## GSTP1 (Uncharacterized protein) in Cavia porcellus [H0W9D3]

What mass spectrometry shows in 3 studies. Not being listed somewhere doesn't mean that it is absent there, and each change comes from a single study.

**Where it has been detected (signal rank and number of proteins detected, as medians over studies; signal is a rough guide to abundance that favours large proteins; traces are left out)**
• cochlea; rank 42 of 1300 (1 study)
• choroid; rank 220 of 6700 (1 study)
• retina; rank 300 of 6600 (1 study)
• sclera; rank 460 of 6100 (1 study)

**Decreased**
• left ventricle free wall of guinea pig hearts | aortic constriction plus isoproterenol heart failure vs sham control | 1.3× (n=4)